# Cyclic AMP-dependent transcription factor ATF-6 alpha (Atf6) in Rattus norvegicus [G3V909]

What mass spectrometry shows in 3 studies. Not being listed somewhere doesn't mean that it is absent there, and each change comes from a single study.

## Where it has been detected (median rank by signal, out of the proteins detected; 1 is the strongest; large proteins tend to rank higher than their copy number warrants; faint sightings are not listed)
- INS-1E cells  no. 4100 of 10000 (1 study)

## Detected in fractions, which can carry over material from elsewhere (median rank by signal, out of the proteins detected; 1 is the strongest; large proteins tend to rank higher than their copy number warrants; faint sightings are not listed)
- L6 myoblasts, membranes  no. 980 of 6200 (1 study)
- INS-1E cells, membranes  no. 2000 of 9300 (1 study)

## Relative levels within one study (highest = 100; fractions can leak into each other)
- fractions of INS-1E cells: membranes 100, nucleus 35, whole 33

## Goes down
- membrane-enriched fraction of rat L6 myoblast cell line differentiated into myotubes | 3 days of differentiation vs undifferentiated myoblasts | 1.6-fold (n=3)
- membrane-enriched fraction of rat L6 myoblast cell line differentiated into myotubes | 7-day myotubes vs undifferentiated myoblasts | 2-fold (n=3)

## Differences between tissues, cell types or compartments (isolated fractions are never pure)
- Rattus norvegicus INS-1E cells | membrane fraction vs total lysate | 2.3-fold higher (n=3)

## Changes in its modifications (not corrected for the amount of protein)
- S206 phosphorylation (G3V909): differentiated rat L6 myotubes | DNP vs untreated | 2.7-fold lower (n=4)
- S206 phosphorylation (G3V909): differentiated rat L6 myotubes | hyperosmotic stress vs untreated | 1.5-fold lower (n=3)
- S82 phosphorylation (G3V909): differentiated rat L6 myotubes | DNP vs untreated | quantified only in DNP (n=4)
- S82 phosphorylation (G3V909): differentiated rat L6 myotubes | aripiprazole vs untreated | quantified only in aripiprazole (n=4)